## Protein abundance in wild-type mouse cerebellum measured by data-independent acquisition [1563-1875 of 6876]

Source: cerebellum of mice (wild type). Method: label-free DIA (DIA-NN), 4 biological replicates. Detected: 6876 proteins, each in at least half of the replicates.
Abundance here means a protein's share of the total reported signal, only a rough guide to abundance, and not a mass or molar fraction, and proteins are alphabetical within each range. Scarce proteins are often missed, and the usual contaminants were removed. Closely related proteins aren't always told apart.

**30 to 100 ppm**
gene,description
Abi2,Abl interactor 2
Acot11,Acyl-coenzyme A thioesterase 11
Actr10,Actin-related protein 10
Adap1,ArfGAP with dual PH domains 1
Adrm1,Proteasomal ubiquitin receptor ADRM1
Adss1,Adenylosuccinate synthetase isozyme 1
Agpat1,1-acyl-sn-glycerol-3-phosphate acyltransferase alpha
Aimp1,Aminoacyl tRNA synthase complex-interacting multifunctional protein 1
Aldh1a1,Aldehyde dehydrogenase 1A1
Als2,Alsin
Ampd2,AMP deaminase 2
Ank3,Ankyrin-3
Ap3m2,AP-3 complex subunit mu-2
Apeh,Acylamino-acid-releasing enzyme
Aplp2,Amyloid beta precursor like protein 2
Appl1,DCC-interacting protein 13-alpha
Appl2,DCC-interacting protein 13-beta
Arhgap1,Rho GTPase-activating protein 1
Armc1,Armadillo repeat-containing protein 1
Arsb,Arylsulfatase B
Atad3a,ATPase family AAA domain-containing protein 3A
Atcay,Caytaxin
Atg3,Ubiquitin-like-conjugating enzyme ATG3
Atp2a1,Sarcoplasmic/endoplasmic reticulum calcium ATPase 1
Atp6ap2,Renin receptor
Atp8a1,Phospholipid-transporting ATPase IA
Atxn10,Ataxin-10
Bles03,UPF0696 protein C11orf68 homolog
Bltp3b,Bridge-like lipid transfer protein family member 3B
Blvra,Biliverdin reductase A
Bnip3l,BCL2/adenovirus E1B 19 kDa protein-interacting protein 3-like
Bud31,Protein BUD31 homolog
Ca7,Carbonic anhydrase 7
Cacnb2/Cacnb4/Cacnb1,Voltage-dependent L-type calcium channel subunit beta-2
Cacybp,Calcyclin-binding protein
Cbs,Cystathionine beta-synthase
Ccdc92,Coiled-coil domain-containing protein 92
Cd200,OX-2 membrane glycoprotein
Cdh2,Cadherin-2
Cep170,Centrosomal protein of 170 kDa
Cfdp1,Craniofacial development protein 1
Chchd6,MICOS complex subunit Mic25
Chmp1a,Charged multivesicular body protein 1a
Clpp,"ATP-dependent Clp protease proteolytic subunit, mitochondrial"
Clta,Clathrin light chain A
Clvs2/Clvs1,Clavesin-2
Clybl,"Citramalyl-CoA lyase, mitochondrial"
Cmas,N-acylneuraminate cytidylyltransferase
Cnn3,Calponin-3
Cnot1,CCR4-NOT transcription complex subunit 1
Cnr1,Cannabinoid receptor 1
Cops3,COP9 signalosome complex subunit 3
Cops5,COP9 signalosome complex subunit 5
Cops7a,COP9 signalosome complex subunit 7a
Copz1,Coatomer subunit zeta-1
Coq9,"Ubiquinone biosynthesis protein COQ9, mitochondrial"
Cpne9,Copine-9
Cryz,Quinone oxidoreductase
Csdc2,Cold shock domain-containing protein C2
Csnk2a2,Casein kinase II subunit alpha'
Ctnnbl1,Beta-catenin-like protein 1
Ctnnd2,Catenin delta-2
Cul3,Cullin-3
Cyfip1,Cytoplasmic FMR1-interacting protein 1
Cyp2d22,Cytochrome P450
Dad1,Dolichyl-diphosphooligosaccharide--protein glycosyltransferase subunit DAD1
Dclk2,Serine/threonine-protein kinase DCLK2
Ddt,D-dopachrome decarboxylase
Ddx19b,RNA helicase
Ddx23,RNA helicase
Ddx42,ATP-dependent RNA helicase DDX42
Ddx6,Probable ATP-dependent RNA helicase DDX6
Dguok,"Deoxyguanosine kinase, mitochondrial"
Dhrs7,Dehydrogenase/reductase SDR family member 7
Diras1,GTP-binding protein Di-Ras1
Dnajb2,DnaJ homolog subfamily B member 2
Dnajc8,DnaJ homolog subfamily C member 8
Dpp10,Inactive dipeptidyl peptidase 10
Dr1,Protein Dr1
Drg2,Developmentally-regulated GTP-binding protein 2
Dtd1,D-aminoacyl-tRNA deacylase 1
Dync1i2,Cytoplasmic dynein 1 intermediate chain 2
Eif1/Eif1b,Eukaryotic translation initiation factor 1
Eif3c,Eukaryotic translation initiation factor 3 subunit C
Eif3i,Eukaryotic translation initiation factor 3 subunit I
Elmo2,Engulfment and cell motility protein 2
Emc1,ER membrane protein complex subunit 1
Emc2,ER membrane protein complex subunit 2
Emc8,ER membrane protein complex subunit 8
Emd,Emerin
Eny2,Transcription and mRNA export factor ENY2
Epb41,Protein 4.1
Epb41l2,Band 4.1-like protein 2
Epn1,Epsin-1
Eps15l1,Epidermal growth factor receptor substrate 15-like 1
Eps8,Epidermal growth factor receptor kinase substrate 8
Ermp1,Endoplasmic reticulum metallopeptidase 1
Etf1,Eukaryotic peptide chain release factor subunit 1
Faf2,FAS-associated factor 2
Fam107b,Protein FAM107B
Fam120c,Constitutive coactivator of PPAR-gamma-like protein 2
Fat2,Protocadherin Fat 2
Fdps,Farnesyl pyrophosphate synthase
Fhl1,Four and a half LIM domains protein 1
Fkbp3,Peptidyl-prolyl cis-trans isomerase FKBP3
Flot2,Flotillin-2
G3bp1,Ras GTPase-activating protein-binding protein 1
Gad2,Glutamate decarboxylase 2
Gatb,"Glutamyl-tRNA(Gln) amidotransferase subunit B, mitochondrial"
Gatd1,Glutamine amidotransferase-like class 1 domain-containing protein 1
Ggps1,Geranylgeranyl pyrophosphate synthase
Ggt7,Glutathione hydrolase 7
Ghitm,Growth hormone-inducible transmembrane protein
Glb1,Beta-galactosidase
Glg1,Golgi apparatus protein 1
Gnb5,Guanine nucleotide-binding protein subunit beta-5
Golga2,Golgin subfamily A member 2
Gorasp2,Golgi reassembly-stacking protein 2
Gprc5b,G-protein coupled receptor family C group 5 member B
Gpsm1,G-protein-signaling modulator 1
Gpx1,Glutathione peroxidase 1
Gria1,Glutamate receptor 1
Grid2ip,Delphilin
Grpel1,"GrpE protein homolog 1, mitochondrial"
Gspt2/Gspt1,Eukaryotic peptide chain release factor GTP-binding subunit ERF3B
Gsr,"Glutathione reductase, mitochondrial"
Gss,Glutathione synthetase
Gstz1,Maleylacetoacetate isomerase
Gtpbp1,GTP-binding protein 1
Hccs,Holocytochrome c-type synthase
Hcn4/Hcn2/Hcn1,Potassium/sodium hyperpolarization-activated cyclic nucleotide-gated channel 4
Hdhd3,Haloacid dehalogenase-like hydrolase domain-containing protein 3
Hmgn2,Non-histone chromosomal protein HMG-17
Hmox2,Heme oxygenase 2
Hnrnph3,Heterogeneous nuclear ribonucleoprotein H3
Hnrnpul1,Heterogeneous nuclear ribonucleoprotein U-like protein 1
Hsdl2,Hydroxysteroid dehydrogenase-like protein 2
Hspa1b/Hspa1a,Heat shock 70 kDa protein 1B
Iars1,"Isoleucine--tRNA ligase, cytoplasmic"
Igsf21,Immunoglobulin superfamily member 21
Iqsec1,IQ motif and SEC7 domain-containing protein 1
Ist1,IST1 homolog
Kcnab2,Voltage-gated potassium channel subunit beta-2
Kcnc1,Voltage-gated potassium channel KCNC1
Kcnd2,A-type voltage-gated potassium channel KCND2
Kcnma1,Calcium-activated potassium channel subunit alpha-1
Kctd8,BTB/POZ domain-containing protein KCTD8
Kdm4b,Lysine-specific demethylase 4B
Kiaa0513,Uncharacterized protein KIAA0513
Kpna3,Importin subunit alpha-4
Kpna4/Kpna3,Importin subunit alpha-3
Lap3,Cytosol aminopeptidase
Lars1,"Leucine--tRNA ligase, cytoplasmic"
Ldhd,"Probable D-lactate dehydrogenase, mitochondrial"
Lgals1,Galectin-1
Lgi1,Leucine-rich glioma-inactivated protein 1
Llgl1,Lethal(2) giant larvae protein homolog 1
Lnpk,Endoplasmic reticulum junction formation protein lunapark
Lrp1,Prolow-density lipoprotein receptor-related protein 1
Luc7l3,Luc7-like protein 3
Lyrm4,LYR motif-containing protein 4
Maob,Amine oxidase [flavin-containing] B
Map1s,Microtubule-associated protein 1S
Mars1,"Methionine--tRNA ligase, cytoplasmic"
Mcam,Cell surface glycoprotein MUC18
Mcts1,Malignant T-cell-amplified sequence 1
Mdp1,Magnesium-dependent phosphatase 1
Mmut,"Methylmalonyl-CoA mutase, mitochondrial"
Mpi,Mannose-6-phosphate isomerase
Mrpl24,Large ribosomal subunit protein uL24m
Mrps30,Large ribosomal subunit protein mL65
mt-Co3,Cytochrome c oxidase subunit 3
Mthfd1l,"Monofunctional C1-tetrahydrofolate synthase, mitochondrial"
Mtpn,Myotrophin
Myo18a,Unconventional myosin-XVIIIa
Myo1d,Unconventional myosin-Id
Naa15,"N-alpha-acetyltransferase 15, NatA auxiliary subunit"
Nampt,Nicotinamide phosphoribosyltransferase
Nbea,Neurobeachin
Nceh1,Neutral cholesterol ester hydrolase 1
Ncln,BOS complex subunit NCLN
Ncoa5,Nuclear receptor coactivator 5
Ndrg1,Protein NDRG1
Ndufaf2,NADH dehydrogenase [ubiquinone] 1 alpha subcomplex assembly factor 2
Nfia,Nuclear factor 1 A-type
Nfib,Nuclear factor 1 B-type
Nfix,Nuclear factor 1 X-type
Nit2,Omega-amidase NIT2
Nmral1,NmrA-like family domain-containing protein 1
Nmt1,Glycylpeptide N-tetradecanoyltransferase 1
Nop58,Nucleolar protein 58
Nudt3,Diphosphoinositol polyphosphate phosphohydrolase 1
Nudt5,ADP-sugar pyrophosphatase
Nufip2,FMR1-interacting protein NUFIP2
Osbpl1a,Oxysterol-binding protein-related protein 1
Pafah1b3,Platelet-activating factor acetylhydrolase IB subunit alpha1
Pcbp3,Poly(rC)-binding protein 3
Pde6d,"Retinal rod rhodopsin-sensitive cGMP 3',5'-cyclic phosphodiesterase subunit delta"
Pdk2,"[Pyruvate dehydrogenase (acetyl-transferring)] kinase isozyme 2, mitochondrial"
Pfdn2,Prefoldin subunit 2
Pfdn6,Prefoldin subunit 6
Pgam5,"Serine/threonine-protein phosphatase PGAM5, mitochondrial"
Phf24,PHD finger protein 24
Phf5a,PHD finger-like domain-containing protein 5A
Pi4ka,Phosphatidylinositol 4-kinase alpha
Picalm,Phosphatidylinositol-binding clathrin assembly protein
Plcb3,"1-phosphatidylinositol 4,5-bisphosphate phosphodiesterase beta-3"
Pllp,Plasmolipin
Pmpcb,Mitochondrial-processing peptidase subunit beta
Pnn,Pinin
Por,NADPH--cytochrome P450 reductase
Ppif,"Peptidyl-prolyl cis-trans isomerase F, mitochondrial"
Ppm1b,Protein phosphatase 1B
Ppp1r17,Protein phosphatase 1 regulatory subunit 17
Ppp1r9a,"Protein phosphatase 1, regulatory subunit 9A"
Ppp1r9b,Neurabin-2
Prex1,"Phosphatidylinositol 3,4,5-trisphosphate-dependent Rac exchanger 1 protein"
Prkacb,cAMP-dependent protein kinase catalytic subunit beta
Prmt5,Protein arginine N-methyltransferase 5
Prodh,"Proline dehydrogenase 1, mitochondrial"
Prps1,Ribose-phosphate pyrophosphokinase 1
Prrt1,Proline-rich transmembrane protein 1
Psmd12,26S proteasome non-ATPase regulatory subunit 12
Psph,Phosphoserine phosphatase
Pycr3,Pyrroline-5-carboxylate reductase 3
Rab23,Ras-related protein Rab-23
Rab6b,Ras-related protein Rab-6B
Rad23a,UV excision repair protein RAD23 homolog A
Rap1b,Ras-related protein Rap-1b
Rbfox3,RNA binding protein fox-1 homolog 3
Rcc2,Protein RCC2
Rdh11,Retinol dehydrogenase 11
Reep2,Receptor expression-enhancing protein 2
Rer1,Protein RER1
Rgs7,Regulator of G-protein signaling 7
Rheb,GTP-binding protein Rheb
Rhog,Rho-related GTP-binding protein RhoG
Rock2,Rho-associated protein kinase 2
Rpl10,Large ribosomal subunit protein uL16
Rpn2,Dolichyl-diphosphooligosaccharide--protein glycosyltransferase subunit 2
Rps6ka5,Ribosomal protein S6 kinase alpha-5
Rrbp1,Ribosome-binding protein 1
Sae1,SUMO-activating enzyme subunit 1
Sars2,"Serine--tRNA ligase, mitochondrial"
Sbds,Ribosome maturation protein SBDS
Sbf1,Myotubularin-related protein 5
Sdhc,"Succinate dehydrogenase cytochrome b560 subunit, mitochondrial"
Sec24b,"Sec24-related gene family, member B (S. cerevisiae)"
Sephs1,"Selenide, water dikinase 1"
Serpina3k,Serine protease inhibitor A3K
Sf1,Splicing factor 1
Sf3a1,Splicing factor 3A subunit 1
Sf3b6,Splicing factor 3B subunit 6
Sh3glb1,Endophilin-B1
Shmt2,"Serine hydroxymethyltransferase, mitochondrial"
Slc24a2,Sodium/potassium/calcium exchanger 2
Slc27a1,Long-chain fatty acid transport protein 1
Slc2a3,"Solute carrier family 2, facilitated glucose transporter member 3"
Slc6a17,Sodium-dependent neutral amino acid transporter SLC6A17
Slc6a9,Sodium- and chloride-dependent glycine transporter 1
Smap2,Stromal membrane-associated protein 2
Smarcc2,SWI/SNF complex subunit SMARCC2
Sms,Spermine synthase
Snap47,Synaptosomal-associated protein 47
Snrpb2,U2 small nuclear ribonucleoprotein B''
Snrpe,Small nuclear ribonucleoprotein E
Snrpg,Small nuclear ribonucleoprotein G
Sorbs1,Sorbin and SH3 domain-containing protein 1
Spcs1,Signal peptidase complex subunit 1
Spcs2,Signal peptidase complex subunit 2
Src,Proto-oncogene tyrosine-protein kinase Src
Srsf10,Serine/arginine-rich splicing factor 10
Srsf6,Serine/arginine-rich splicing factor 6
Stam,Signal transducing adapter molecule 1
Strn,Striatin
Stt3a,Dolichyl-diphosphooligosaccharide--protein glycosyltransferase subunit STT3A
Sumo1,Small ubiquitin-related modifier 1
Svop,Synaptic vesicle 2-related protein
Synj2bp,Synaptojanin-2-binding protein
Syt7,Synaptotagmin-7
Tars1,"Threonine--tRNA ligase 1, cytoplasmic"
Tcerg1,Transcription elongation regulator 1
Tecpr1,Tectonin beta-propeller repeat-containing protein 1
Tfrc,Transferrin receptor protein 1
Them4,Acyl-coenzyme A thioesterase THEM4
Timm44,Mitochondrial import inner membrane translocase subunit TIM44
Timm9,Mitochondrial import inner membrane translocase subunit Tim9
Tm9sf2,Transmembrane 9 superfamily member 2
Tmem266,Transmembrane protein 266
Tmem35a,Novel acetylcholine receptor chaperone
Tnks1bp1,182 kDa tankyrase-1-binding protein
Tomm5,Mitochondrial import receptor subunit TOM5 homolog
Tpp2,Tripeptidyl-peptidase 2
Tpr,Nucleoprotein TPR
Tra2a,Transformer-2 protein homolog alpha
Trnt1,"CCA tRNA nucleotidyltransferase 1, mitochondrial"
Tspan2,Tetraspanin-2
U2surp,U2 snRNP-associated SURP motif-containing protein
Ube2o,(E3-independent) E2 ubiquitin-conjugating enzyme UBE2O
Ube2z,Ubiquitin-conjugating enzyme E2 Z
Ubfd1,Ubiquitin domain-containing protein UBFD1
Ublcp1,Ubiquitin-like domain-containing CTD phosphatase 1
Ubr4,E3 ubiquitin-protein ligase UBR4
Ubxn2b,UBX domain-containing protein 2B
Ufd1,Ubiquitin recognition factor in ER-associated degradation protein 1
Uggt1,UDP-glucose:glycoprotein glucosyltransferase 1
Ugt8,2-hydroxyacylsphingosine 1-beta-galactosyltransferase
Usp39,Ubiquitin carboxyl-terminal hydrolase 39
Vcl,Vinculin
Zmpste24,CAAX prenyl protease 1 homolog
Znf207,BUB3-interacting and GLEBS motif-containing protein ZNF207
Znf22,Zinc finger protein 22
Zyx,Zyxin